## Rattus norvegicus Sec14l1 SEC14-like lipid binding 1

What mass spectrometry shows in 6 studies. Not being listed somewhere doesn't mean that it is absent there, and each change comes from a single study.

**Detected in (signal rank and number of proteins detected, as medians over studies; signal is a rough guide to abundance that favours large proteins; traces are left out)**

* neurointermediate lobe of pituitary [rank 3700 of 7800 (1 study)]
* kidney tubules [rank 3500 of 5900 (1 study)]
* INS-1E cells [rank 6400 of 10000 (1 study)]

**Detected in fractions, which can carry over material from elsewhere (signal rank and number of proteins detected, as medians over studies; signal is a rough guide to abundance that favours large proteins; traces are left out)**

* L6 myoblasts, membranes [rank 1500 of 6200 (1 study)]

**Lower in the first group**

* thapsigargin 200 nM (16 h) vs untreated, in rat INS-1E insulinoma cells: 1.8-fold (n=2)
* thapsigargin 200 nM (24 h) vs untreated, in rat INS-1E insulinoma cells: 2.2-fold (n=2)

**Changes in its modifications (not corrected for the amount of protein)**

* S202 phosphorylation (D3ZKG3): DNP vs untreated, in differentiated rat L6 myotubes: quantified only in DNP (n=4)
* S579 phosphorylation (D3ZKG3): DNP vs untreated, in differentiated rat L6 myotubes: 3-fold higher (n=4)
* S579 phosphorylation (D3ZKG3): aripiprazole vs untreated, in differentiated rat L6 myotubes: 2.1-fold lower (n=4)
* S579 phosphorylation (D3ZKG3): hyperosmotic stress vs untreated, in differentiated rat L6 myotubes: 5.6-fold higher (n=3)
* S584 phosphorylation (D3ZKG3): hyperosmotic stress vs untreated, in differentiated rat L6 myotubes: 3.8-fold higher (n=3)